## Tropinone reductase homolog At2g29300 (At2g29300), Arabidopsis thaliana

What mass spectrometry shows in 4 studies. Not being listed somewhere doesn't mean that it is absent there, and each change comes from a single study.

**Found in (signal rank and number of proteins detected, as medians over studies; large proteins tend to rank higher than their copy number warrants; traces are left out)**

* seed  no. 550 of 4600 (2 studies, 530 to 570)

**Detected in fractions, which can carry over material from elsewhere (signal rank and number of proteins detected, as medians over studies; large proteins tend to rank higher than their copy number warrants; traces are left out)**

* seed, polysomes  no. 1000 of 5300 (1 study)
* seed, monosomes  no. 1400 of 6300 (1 study)

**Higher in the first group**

* seeds of Arabidopsis thaliana accession Cvi-0 vs seeds of Arabidopsis thaliana accession Col-0 | Cvi-0 vs Col-0, imbibed seeds, monosomal fraction | 9.2-fold (n=3)
* seeds of Arabidopsis thaliana accession Cvi-0 vs seeds of Arabidopsis thaliana accession Col-0 | Cvi-0 vs Col-0, imbibed seeds, polysomal fraction | 6.9-fold (n=3)

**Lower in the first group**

* seeds of Arabidopsis thaliana Col-0 | 48 h vs 26 h after imbibition | 5.8-fold (n=3)
* seeds of Arabidopsis thaliana accession Col-0 | imbibed (48 h) vs freshly harvested seeds, polysomal fraction | 6.7-fold (n=3)
* Arabidopsis thaliana Col-0 plants | carbon starvation vs control with carbon | 1.6-fold (n=4)
* Arabidopsis thaliana Col-0 plants | nitrogen starvation vs control with nitrogen | 5.4-fold (n=4)
* Arabidopsis thaliana plants | carbon starvation vs control with carbon, in atg5 knockout | 2.2-fold (n=4)